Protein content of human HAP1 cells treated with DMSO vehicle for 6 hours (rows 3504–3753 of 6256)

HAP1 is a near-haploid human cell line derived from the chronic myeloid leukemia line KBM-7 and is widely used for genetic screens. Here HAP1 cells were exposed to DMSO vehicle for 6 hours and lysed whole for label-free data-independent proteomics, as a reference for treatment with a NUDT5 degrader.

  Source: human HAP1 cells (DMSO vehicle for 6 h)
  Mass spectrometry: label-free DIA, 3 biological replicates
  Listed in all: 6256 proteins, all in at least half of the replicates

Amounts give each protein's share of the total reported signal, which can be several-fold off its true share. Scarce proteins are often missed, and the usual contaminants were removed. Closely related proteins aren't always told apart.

| Symbol | Abundance (ppm) |
| --- | --- |
| HOOK3 | 31 |
| RNF214 | 31 |
| CSNK1G1/CSNK1G2/CSNK1G3 | 31 |
| DHTKD1 | 31 |
| PAK1 | 31 |
| MGME1 | 31 |
| PDLIM2 | 31 |
| TRMT5 | 30 |
| SLAIN2 | 30 |
| MT1M/MT1E/MT1X/… | 30 |
| EPHB3/EPHB4 | 30 |
| ERAP1 | 30 |
| UBE2G2 | 30 |
| NR2F6/NR2F2/NR2F1 | 30 |
| DAGLB | 30 |
| CARNMT1 | 30 |
| RBMXL1 | 30 |
| EHMT1 | 30 |
| KEAP1 | 30 |
| TMEM87A | 30 |
| GLB1 | 30 |
| ITGA4 | 30 |
| C2orf49 | 30 |
| NAF1 | 30 |
| USP8 | 30 |
| GTF2E1 | 30 |
| GOLM1 | 30 |
| INTS1 | 30 |
| LPCAT3 | 30 |
| PUM2 | 30 |
| NFYA | 30 |
| SCAMP1 | 30 |
| CTDSPL2 | 30 |
| MAGED4 | 30 |
| TRMT1 | 30 |
| ARFGAP1 | 30 |
| SPNS1 | 30 |
| ENOSF1 | 30 |
| FASTKD2 | 30 |
| TBC1D23 | 30 |
| ZNF490/ZNF25/ZNF852/… | 30 |
| TBC1D9B | 30 |
| CRYZL1 | 30 |
| TACC1 | 30 |
| ALG2 | 30 |
| COIL | 30 |
| TTC5 | 30 |
| MAP2K7 | 30 |
| MSL1 | 30 |
| ATL1 | 30 |
| DUSP12 | 30 |
| GFM2 | 30 |
| TSPAN31/TSPAN13 | 30 |
| ANAPC2 | 30 |
| MAN2A1 | 30 |
| LIPA | 30 |
| PIK3R4 | 30 |
| PARP16 | 30 |
| ABT1 | 30 |
| MOCS2 | 30 |
| BCKDHA | 30 |
| DENND10/DENND10P1 | 30 |
| MTMR2 | 30 |
| ANAPC4 | 30 |
| FAHD1 | 30 |
| CHP1 | 30 |
| ZMYM2 | 30 |
| DPH2 | 30 |
| NUDT2 | 30 |
| PRPF39 | 30 |
| DDX55 | 30 |
| CSNK1D | 30 |
| TSEN15 | 30 |
| OSGEPL1 | 30 |
| MGMT | 30 |
| TSEN34 | 30 |
| SYNE2 | 30 |
| QSOX2 | 29 |
| PARP14 | 29 |
| STX4 | 29 |
| SIL1 | 29 |
| EML2 | 29 |
| DHX8 | 29 |
| RPE | 29 |
| YIF1A | 29 |
| KLC4 | 29 |
| NBAS | 29 |
| HMGN4 | 29 |
| OGDHL | 29 |
| ITGA2 | 29 |
| TAB1 | 29 |
| COQ8A | 29 |
| TRIM24 | 29 |
| LZTFL1 | 29 |
| RIPOR1 | 29 |
| DEGS1 | 29 |
| CLIP1 | 29 |
| CIR1 | 29 |
| TTF2 | 29 |
| PPOX | 29 |
| BLM | 29 |
| WARS2 | 29 |
| RAI14 | 29 |
| CTDP1 | 29 |
| AUH | 29 |
| KIAA1143 | 29 |
| MED20 | 29 |
| MTPAP | 29 |
| LPP | 29 |
| OARD1 | 29 |
| SURF2 | 29 |
| USP4 | 29 |
| RBBP9 | 29 |
| FNBP4 | 29 |
| RPS6KA1 | 29 |
| DTL | 29 |
| SLC31A1 | 29 |
| ATAD5 | 29 |
| ITGA6 | 29 |
| TSSC4 | 29 |
| METTL1 | 29 |
| CIAO2B | 29 |
| TMX3 | 29 |
| NKIRAS2 | 29 |
| SMC5 | 29 |
| NCDN | 29 |
| WDR26 | 29 |
| MRPL48 | 29 |
| SNRNP48 | 29 |
| SAMD1 | 29 |
| ZCCHC3 | 29 |
| ADGRE5 | 29 |
| MTOR | 29 |
| SHC1 | 29 |
| ORC6 | 29 |
| EYA3 | 29 |
| NCK2 | 29 |
| SEL1L | 29 |
| THNSL1 | 29 |
| SRMS/MST1R/SRC/… | 29 |
| STXBP3 | 29 |
| ATP1A3 | 29 |
| RPRD2 | 29 |
| MTRR | 29 |
| TPP1 | 29 |
| ZFAND6 | 29 |
| RAC3 | 29 |
| WIZ | 29 |
| LCMT1 | 29 |
| STK38L | 29 |
| HPCAL1 | 29 |
| MZT2B/MZT2A | 29 |
| YTHDF1 | 29 |
| AMMECR1 | 29 |
| PPIC | 29 |
| LIMD2 | 29 |
| NGLY1 | 28 |
| SUGP1 | 28 |
| MED4 | 28 |
| TRIM22 | 28 |
| LLPH | 28 |
| NME3 | 28 |
| KYAT1 | 28 |
| APOOL | 28 |
| GAN | 28 |
| LMF2 | 28 |
| SEPTIN10 | 28 |
| PAK4/PAK5 | 28 |
| RABEP1 | 28 |
| WIPF2 | 28 |
| GPATCH4 | 28 |
| ACSL4 | 28 |
| CMAS | 28 |
| MYO9B | 28 |
| DHX33 | 28 |
| MAPKAPK5 | 28 |
| HSD17B8 | 28 |
| ASPSCR1 | 28 |
| EXOC5 | 28 |
| MYCBP | 28 |
| NT5C2 | 28 |
| PTOV1/MED25 | 28 |
| ALG10/ALG10B | 28 |
| HEXIM1 | 28 |
| COMMD10 | 28 |
| ACY1 | 28 |
| LRRC1 | 28 |
| SGPL1 | 28 |
| TMEM9 | 28 |
| NAGK | 28 |
| NFKB2 | 28 |
| WDR76 | 28 |
| UTP11 | 28 |
| FAM32A | 28 |
| TOR3A | 28 |
| SPRYD4 | 28 |
| FNDC3A | 28 |
| DCP1A | 28 |
| H1-5 | 28 |
| FUCA2 | 28 |
| PNISR | 28 |
| WIPF3 | 28 |
| TRIM32 | 28 |
| VTI1B | 28 |
| UBAC1 | 28 |
| PMS1 | 28 |
| GPCPD1 | 28 |
| IFIT5 | 28 |
| BAG3 | 28 |
| PTP4A1/PTP4A2 | 28 |
| ATG7 | 28 |
| PTDSS1 | 28 |
| TMEM106B | 28 |
| VPS18 | 28 |
| POLRMT | 28 |
| CNOT11 | 28 |
| SIRT5 | 28 |
| CUL4A | 28 |
| IRAK1 | 28 |
| DNAJB12 | 27 |
| MIA3 | 27 |
| NCAPG2 | 27 |
| WASHC3 | 27 |
| FBLIM1 | 27 |
| RLIG1 | 27 |
| NIPSNAP3B/NIPSNAP3A | 27 |
| ABCB10 | 27 |
| GTSE1 | 27 |
| ACSS2 | 27 |
| CDKN2AIP | 27 |
| PHIP | 27 |
| SHCBP1 | 27 |
| MELK/NF2 | 27 |
| RECQL4 | 27 |
| B4GAT1 | 27 |
| FYTTD1 | 27 |
| NADSYN1 | 27 |
| STAT2 | 27 |
| RMND5A | 27 |
| CCDC59 | 27 |
| POGLUT1 | 27 |
| THADA | 27 |
| HMOX1 | 27 |
| NVL | 27 |
| CDC42EP1 | 27 |
| GPX7 | 27 |
| NSUN6 | 27 |
| AGAP3/AGAP1 | 27 |
| SLC25A22 | 27 |
| MRPS18C | 27 |